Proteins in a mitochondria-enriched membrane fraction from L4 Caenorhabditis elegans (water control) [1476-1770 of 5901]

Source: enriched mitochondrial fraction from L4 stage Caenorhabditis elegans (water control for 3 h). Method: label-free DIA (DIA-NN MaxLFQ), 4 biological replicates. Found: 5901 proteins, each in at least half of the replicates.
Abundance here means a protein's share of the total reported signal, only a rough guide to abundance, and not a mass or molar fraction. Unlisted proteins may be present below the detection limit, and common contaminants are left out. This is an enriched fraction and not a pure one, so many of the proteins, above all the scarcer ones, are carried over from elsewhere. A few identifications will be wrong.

1476. T19B10.1 Cytochrome P450 family | 63 ppm
1477. F09E5.2 Alpha-1,3\/1,6-mannosyltransferase ALG2 | 63 ppm
1478. Y54E2A.4a SEC63 domain-containing protein | 63 ppm
1479. Y69F12A.2a Aldedh domain-containing protein | 63 ppm
1480. unc-33 Protein unc-33 | 63 ppm
1481. T28D9.1 Uncharacterized protein T28D9.1 | 63 ppm
1482. daf-31 N-alpha-acetyltransferase daf-31 | 63 ppm
1483. F32A5.8 | 63 ppm
1484. F25D7.4 | 63 ppm
1485. T05G5.5b Dephospho-CoA kinase 1 | 63 ppm
1486. rap-1 Ras-related protein Rap-1 | 63 ppm
1487. ifc-2 Intermediate filament protein ifc-2 | 63 ppm
1488. F09E5.3 Putative deoxyribose-phosphate aldolase | 63 ppm
1489. gyf-1 GYF domain-containing protein gyf-1 | 63 ppm
1490. tfg-1 Protein tfg-1 | 63 ppm
1491. Y51H1A.3a | 63 ppm
1492. C54G7.2 | 63 ppm
1493. F59E12.12 Col_cuticle_N domain-containing protein | 63 ppm
1494. gars-1 Glycine--tRNA ligase | 63 ppm
1495. ttr-15 Transthyretin-like protein 15 | 62 ppm
1496. M05D6.4 Beta-lactamase domain-containing protein | 62 ppm
1497. ZK593.5a Dynactin subunit 1 | 62 ppm
1498. cap-1 F-actin-capping protein subunit alpha | 62 ppm
1499. ifc-1 Intermediate filament protein ifc-1 | 62 ppm
1500. mtr-4 mRNA transport homolog 4 | 62 ppm
1501. sqt-3 Cuticle collagen 1 | 62 ppm
1502. F55F8.2a RNA helicase | 62 ppm
1503. ctsa-1.2 Serine carboxypeptidase ctsa-1.2 | 62 ppm
1504. F40A3.3 Phosphatidylethanolamine-binding protein homolog F40A3.3 | 62 ppm
1505. mrps-31 Small ribosomal subunit protein mS31 | 62 ppm
1506. T24F1.1 | 62 ppm
1507. ceeh-2 Epoxide hydrolase 2 | 62 ppm
1508. cra-1 N-terminal acetyltransferase B complex subunit NAA25 homolog | 62 ppm
1509. C36A4.9a Acetyl-coenzyme A synthetase | 62 ppm
1510. Y92H12BR.8 39S ribosomal protein L15, mitochondrial | 62 ppm
1511. F57C12.5b | 61 ppm
1512. Y50D4A.2a Guided entry of tail-anchored proteins factor 1 | 61 ppm
1513. Y87G2A.13 | 61 ppm
1514. Y71G12B.11a | 61 ppm
1515. F33H2.6 TPR_REGION domain-containing protein | 61 ppm
1516. cyn-1 Peptidyl-prolyl cis-trans isomerase 1 | 61 ppm
1517. T20D3.6a HIG1 domain-containing protein | 61 ppm
1518. F42A10.5 | 61 ppm
1519. ama-1 DNA-directed RNA polymerase II subunit RPB1 | 61 ppm
1520. F09E10.3 | 61 ppm
1521. byn-1 Uncharacterized protein byn-1 | 61 ppm
1522. F44G4.1 Brix domain-containing protein F44G4.1 | 61 ppm
1523. arx-2 Actin-related protein 2 | 61 ppm
1524. adh-5 Alcohol dehydrogenase class-3 | 61 ppm
1525. Y48G8AL.13a TLC domain-containing protein | 61 ppm
1526. Y39A1A.6 39S ribosomal protein L22, mitochondrial | 61 ppm
1527. Y55F3BL.1 Nudix hydrolase domain-containing protein | 61 ppm
1528. H05C05.1c | 61 ppm
1529. mtrr-1 Methionine synthase reductase | 61 ppm
1530. gldi-11 SURF6 homolog gldi-11 | 61 ppm
1531. pptr-1 Serine/threonine-protein phosphatase 2A regulatory subunit pptr-1 | 61 ppm
1532. lonp-2 Lon protease homolog 2, peroxisomal | 61 ppm
1533. Y53G8AR.9 | 60 ppm
1534. F26F4.1 | 60 ppm
1535. T20B3.1a Carn_acyltransf domain-containing protein | 60 ppm
1536. T08A11.2 SF3b1 domain-containing protein | 60 ppm
1537. Y41D4B.11a | 60 ppm
1538. usp-14 Ubiquitin carboxyl-terminal hydrolase 14 | 60 ppm
1539. isy-1 Protein isy-1 | 60 ppm
1540. T08B2.9a Phenylalanine--tRNA ligase | 60 ppm
1541. ubql-1 Ubiquilin | 60 ppm
1542. T13B5.3 | 60 ppm
1543. Y76A2B.1a Coronin-7 | 60 ppm
1544. Y92H12A.4a SOSS complex subunit A homolog | 60 ppm
1545. K09A9.3 | 60 ppm
1546. C52E12.1a RING-type E3 ubiquitin transferase | 60 ppm
1547. K08B4.3 Glucuronosyltransferase | 60 ppm
1548. H16O14.1c | 60 ppm
1549. col-49 Cuticle collagen 49 | 60 ppm
1550. F44E7.4b | 60 ppm
1551. C16C10.8 Uncharacterized protein C16C10.8 | 59 ppm
1552. ugt-50 Putative UDP-glucuronosyltransferase ugt-50 | 59 ppm
1553. T23B5.1a | 59 ppm
1554. Y45F10D.7 | 59 ppm
1555. paqr-1 Progestin and adipoQ receptor-like protein 1 | 59 ppm
1556. T01B7.5a Sas10 domain-containing protein | 59 ppm
1557. T11B7.4d | 59 ppm
1558. F15E6.2a ShKT domain-containing protein | 59 ppm
1559. H06I04.3a Putative rRNA methyltransferase | 59 ppm
1560. C16H3.2 Galectin | 59 ppm
1561. M88.5a | 59 ppm
1562. ZC455.6a UDP-glucuronosyltransferase | 59 ppm
1563. F52C9.3 Uncharacterized protein F52C9.3 | 59 ppm
1564. F37C12.3 Acyl carrier protein | 59 ppm
1565. F56F10.1 Putative serine protease F56F10.1 | 59 ppm
1566. deb-1 Vinculin | 59 ppm
1567. C26B2.7a | 59 ppm
1568. Y54E10A.7 39S ribosomal protein L17, mitochondrial | 59 ppm
1569. acox-1.4 Acyl-coenzyme A oxidase acox-1.4 | 59 ppm
1570. C49C3.4a | 59 ppm
1571. K08B4.4 Glucuronosyltransferase | 59 ppm
1572. Y59A8B.6 Pre-mRNA-processing factor 6 | 59 ppm
1573. T05H10.1 Ubiquitin carboxyl-terminal hydrolase 47 | 59 ppm
1574. Y34D9A.6 Glutaredoxin domain-containing protein | 59 ppm
1575. R12C12.1a Glycine cleavage system P protein | 59 ppm
1576. fut-8 Alpha-(1,6)-fucosyltransferase | 58 ppm
1577. adh-1 Alcohol dehydrogenase 1 | 58 ppm
1578. T07C4.3a | 58 ppm
1579. ZK1010.2 DUF155 domain-containing protein | 58 ppm
1580. Y53H1B.2 | 58 ppm
1581. F30F8.9a LETM1 domain-containing protein | 58 ppm
1582. Y48A6B.13n | 58 ppm
1583. T25G12.5 Probable acyl-CoA dehydrogenase | 58 ppm
1584. mrps-5 Small ribosomal subunit protein uS5m | 58 ppm
1585. H23N18.3 Glucuronosyltransferase | 58 ppm
1586. C53B4.3 MFS domain-containing protein | 58 ppm
1587. W03F9.10 PSP domain-containing protein | 58 ppm
1588. M01F1.4a | 58 ppm
1589. F13G3.11 | 58 ppm
1590. Y59A8B.22a PX domain-containing protein | 58 ppm
1591. R06F6.9 ACB domain-containing protein | 57 ppm
1592. F29C4.7a | 57 ppm
1593. F23B12.7 Uncharacterized protein F23B12.7 | 57 ppm
1594. K08E3.4 | 57 ppm
1595. pno-1 RNA-binding protein pno-1 | 57 ppm
1596. ran-2 Ran GTPase-activating protein 2 | 57 ppm
1597. F36H1.2a KAP NTPase domain-containing protein | 57 ppm
1598. T04F3.4 | 57 ppm
1599. nstp-10 GDP-fucose transporter | 57 ppm
1600. F26H9.5 Probable phosphoserine aminotransferase | 57 ppm
1601. mrps-24 Small ribosomal subunit protein uS3m | 57 ppm
1602. C46C2.2 MFS domain-containing protein | 57 ppm
1603. ifa-1 Intermediate filament protein ifa-1 | 57 ppm
1604. F01F1.7 RNA helicase | 57 ppm
1605. C14C10.5a | 57 ppm
1606. Y106G6H.1 | 57 ppm
1607. F28B4.3 | 57 ppm
1608. T27C4.4a | 57 ppm
1609. ZK1320.3 Uncharacterized protein ZK1320.3 | 57 ppm
1610. Y73B6BL.33a RRM domain-containing protein | 57 ppm
1611. F07F6.4 Uncharacterized protein F07F6.4 | 57 ppm
1612. F25G6.8 Signal recognition particle 14 kDa protein | 57 ppm
1613. hda-1 Histone deacetylase 1 | 57 ppm
1614. F55B11.1 Xanthine dehydrogenase | 57 ppm
1615. T02C5.1a TNFR-Cys domain-containing protein | 57 ppm
1616. C48B4.10 Uncharacterized protein C48B4.10 | 57 ppm
1617. Y54F10AL.1a GDT1 family protein | 57 ppm
1618. K04G2.5a Palmitoyl-protein hydrolase | 56 ppm
1619. mrpl-24 Large ribosomal subunit protein uL24m | 56 ppm
1620. F54D5.12 FAD-binding PCMH-type domain-containing protein | 56 ppm
1621. F33D4.6b | 56 ppm
1622. E01A2.10 SGL domain-containing protein | 56 ppm
1623. mca-1 Plasma membrane calcium-transporting ATPase mca-1 | 56 ppm
1624. mrpl-11 Large ribosomal subunit protein uL11m | 56 ppm
1625. hpd-1 4-hydroxyphenylpyruvate dioxygenase | 56 ppm
1626. let-413 Protein Scribble homolog let-413 | 56 ppm
1627. C07A12.7a GAT domain-containing protein | 56 ppm
1628. C24H12.4a RNA helicase | 56 ppm
1629. ced-10 Ras-related protein ced-10 | 56 ppm
1630. T23F2.1 Alpha-1,3\/1,6-mannosyltransferase ALG2 | 56 ppm
1631. gly-10 Putative polypeptide N-acetylgalactosaminyltransferase 10 | 56 ppm
1632. F40F8.11a NADAR domain-containing protein | 56 ppm
1633. C14F11.6 | 56 ppm
1634. hsr-9 Protein hsr-9 | 56 ppm
1635. T27F2.1 Uncharacterized protein T27F2.1 | 56 ppm
1636. T13H5.5 | 56 ppm
1637. ncs-2 Neuronal calcium sensor 2 | 56 ppm
1638. AC3.7 Glucuronosyltransferase | 56 ppm
1639. W04D2.5 | 56 ppm
1640. Y37A1C.1c | 56 ppm
1641. T23E7.2e | 56 ppm
1642. lem-2 LEM protein 2 | 56 ppm
1643. ZC395.3a | 55 ppm
1644. F22B3.4 Glutamine--fructose-6-phosphate transaminase (isomerizing) | 55 ppm
1645. F56D12.1a L-glutamate gamma-semialdehyde dehydrogenase | 55 ppm
1646. cpi-2 Cystatin cpi-2 | 55 ppm
1647. R07E3.5a PlsC domain-containing protein | 55 ppm
1648. F20G4.3 | 55 ppm
1649. F43G9.2a LysM domain-containing protein | 55 ppm
1650. uba-5 Ubiquitin-like modifier-activating enzyme 5 | 55 ppm
1651. W06B11.2 PUM-HD domain-containing protein | 55 ppm
1652. unc-1 Protein unc-1 | 55 ppm
1653. T25B6.2 | 55 ppm
1654. C31C9.1a | 55 ppm
1655. Y7A9A.1 | 55 ppm
1656. C14C10.4 | 55 ppm
1657. drp-1 Dynamin-1-like protein drp-1 | 55 ppm
1658. F57B10.7 Trehalase | 55 ppm
1659. T03G11.4 alpha-1,2-Mannosidase | 55 ppm
1660. Y65B4A.3 | 55 ppm
1661. F09C3.1 | 55 ppm
1662. emg-1 Ribosomal RNA small subunit methyltransferase nep-1 | 55 ppm
1663. let-418 Protein let-418 | 55 ppm
1664. Y61A9LA.10 Bms1-type G domain-containing protein | 55 ppm
1665. C14F5.3a | 55 ppm
1666. E01G4.4a | 55 ppm
1667. M01E11.4c | 54 ppm
1668. F08G5.5a UDP-glucuronosyltransferase | 54 ppm
1669. kynu-1 Kynureninase | 54 ppm
1670. K02F2.3 CPSF_A domain-containing protein | 54 ppm
1671. C07G1.5 Hepatocyte growth factor-regulated tyrosine kinase substrate | 54 ppm
1672. Y71H2AM.11 M20_dimer domain-containing protein | 54 ppm
1673. T28D9.3b acidPPc domain-containing protein | 54 ppm
1674. uaf-1 Splicing factor U2AF 65 kDa subunit | 54 ppm
1675. ttx-7 Inositol monophosphatase ttx-7 | 54 ppm
1676. Y53F4B.29 | 54 ppm
1677. Y47D3A.25 | 54 ppm
1678. ZK1127.4 Protein BCCIP homolog | 54 ppm
1679. R12C12.9a | 54 ppm
1680. H24K24.4a tRNA (uracil(54)-C(5))-methyltransferase | 54 ppm
1681. unc-22 Twitchin | 54 ppm
1682. M01E11.4b | 54 ppm
1683. lmn-1 Lamin-1 | 54 ppm
1684. F07E5.5 | 54 ppm
1685. R148.2 Late endosomal\/lysosomal adaptor and MAPK and MTOR activator 5 | 54 ppm
1686. M4.1a FHA domain-containing protein | 54 ppm
1687. tps-2 Alpha,alpha-trehalose-phosphate synthase [UDP-forming] 2 | 54 ppm
1688. Y46H3A.7a | 54 ppm
1689. ZC247.1 | 54 ppm
1690. maph-1.1 Microtubule-associated protein homolog maph-1.1 | 54 ppm
1691. T22D1.3 Inosine-5'-monophosphate dehydrogenase | 54 ppm
1692. bicd-1 Protein bicaudal D homolog | 54 ppm
1693. F10B5.2 Protein AAR2 homolog | 54 ppm
1694. spk-1 Serine/threonine-protein kinase spk-1 | 53 ppm
1695. ctsa-3.1 Serine carboxypeptidase ctsa-3.1 | 53 ppm
1696. Y76A2A.2a P-type Cu(+) transporter | 53 ppm
1697. F18F11.1 | 53 ppm
1698. T19C3.4 Uncharacterized protein T19C3.4 | 53 ppm
1699. Y60A3A.10 | 53 ppm
1700. lbp-5 Fatty acid-binding protein homolog 5 | 53 ppm
1701. pcp-5 Prolyl carboxy peptidase like protein 5 | 53 ppm
1702. swsn-7 SWI/SNF chromatin remodeling complex subunit swsn-7 | 53 ppm
1703. xrn-2 5'-3' exoribonuclease 2 homolog | 53 ppm
1704. mrps-7 Small ribosomal subunit protein uS7m | 53 ppm
1705. C24D10.6 CHCH domain-containing protein | 53 ppm
1706. haly-1 Histidine ammonia-lyase | 53 ppm
1707. acs-7 Acyl-CoA synthetase 7 | 52 ppm
1708. K09H9.6 Brix domain-containing protein | 52 ppm
1709. H19N07.4a O-acyltransferase | 52 ppm
1710. C34H4.4 Col_cuticle_N domain-containing protein | 52 ppm
1711. vit-2 Vitellogenin-2 | 52 ppm
1712. F23B2.11 | 52 ppm
1713. C18E3.7c Piwi-like protein | 52 ppm
1714. csn-4 COP9 signalosome complex subunit 4 | 52 ppm
1715. gbf-1 Golgi-specific brefeldin A-resistance guanine nucleotide exchange factor 1 homolog | 52 ppm
1716. F38A3.2 Col_cuticle_N domain-containing protein | 52 ppm
1717. acdh-11 Acyl-CoA dehydrogenase family member 11 | 52 ppm
1718. hars-1 Histidine--tRNA ligase | 52 ppm
1719. K11B4.1 Ig-like domain-containing protein | 52 ppm
1720. C24A11.8c FERM domain-containing protein | 52 ppm
1721. rnst-2 Ribonuclease T2 protein rnst-2 | 52 ppm
1722. pfd-1 Probable prefoldin subunit 1 | 52 ppm
1723. ndub-2 Probable NADH dehydrogenase [ubiquinone] 1 beta subcomplex subunit 2, mitochondrial | 52 ppm
1724. ubxn-3 UBX domain-containing protein 3 | 52 ppm
1725. F20G2.3a CRAL-TRIO domain-containing protein | 52 ppm
1726. gld-1 Female germline-specific tumor suppressor gld-1 | 52 ppm
1727. C35D10.1 ER membrane protein complex subunit 7 homolog | 52 ppm
1728. hrde-1 Argonaute protein hrde-1 | 52 ppm
1729. mmcm-1 Probable methylmalonyl-CoA mutase, mitochondrial | 52 ppm
1730. Y48C3A.3 | 52 ppm
1731. K03B8.6 | 52 ppm
1732. E04F6.4 | 51 ppm
1733. Y57A10A.11 Col_cuticle_N domain-containing protein | 51 ppm
1734. F54C4.1 | 51 ppm
1735. K08E4.6 GOLD domain-containing protein | 51 ppm
1736. F40G9.5 | 51 ppm
1737. C01B10.6a EGF-like domain-containing protein | 51 ppm
1738. F52E1.13c LysM domain-containing protein | 51 ppm
1739. ZC518.3a Poly(A)-specific ribonuclease | 51 ppm
1740. tat-5 Probable phospholipid-transporting ATPase tat-5 | 51 ppm
1741. F57A10.3 | 51 ppm
1742. gale-1 UDP-glucose 4-epimerase | 51 ppm
1743. Y51A2D.11 | 51 ppm
1744. F54D1.6 Uncharacterized protein F54D1.6 | 51 ppm
1745. algn-11 GDP-Man:Man(3)GlcNAc(2)-PP-Dol alpha-1,2-mannosyltransferase | 51 ppm
1746. F11G11.7 J domain-containing protein | 51 ppm
1747. T05E7.1 | 51 ppm
1748. F10D7.3 Uncharacterized monothiol glutaredoxin F10D7.3 | 51 ppm
1749. rpb-2 DNA-directed RNA polymerase II subunit RPB2 | 51 ppm
1750. JC8.8 | 51 ppm
1751. Y73F8A.6 | 51 ppm
1752. dnj-10 DnaJ homolog dnj-10 | 51 ppm
1753. set-18 Histone-lysine N-methyltransferase set-18 | 51 ppm
1754. gop-2 GPN-loop GTPase 1 | 51 ppm
1755. F52E1.7a SHSP domain-containing protein | 51 ppm
1756. T10F2.2 | 51 ppm
1757. F08G12.2 WD_REPEATS_REGION domain-containing protein | 51 ppm
1758. H27A22.1a Glutaminyl-peptide cyclotransferase | 50 ppm
1759. Y94H6A.10 | 50 ppm
1760. csn-3 COP9 signalosome complex subunit 3 | 50 ppm
1761. lcmt-1 Leucine carboxyl methyltransferase 1 | 50 ppm
1762. pfk-1.1 ATP-dependent 6-phosphofructokinase 1 | 50 ppm
1763. B0205.11 39S ribosomal protein L9, mitochondrial | 50 ppm
1764. F33D4.5 | 50 ppm
1765. mrpl-23 Large ribosomal subunit protein uL23m | 50 ppm
1766. T12G3.4 Str_synth domain-containing protein | 50 ppm
1767. C18B2.3 | 50 ppm
1768. daf-36 Cholesterol 7-desaturase | 50 ppm
1769. F54F3.1a | 50 ppm
1770. C48E7.1 | 50 ppm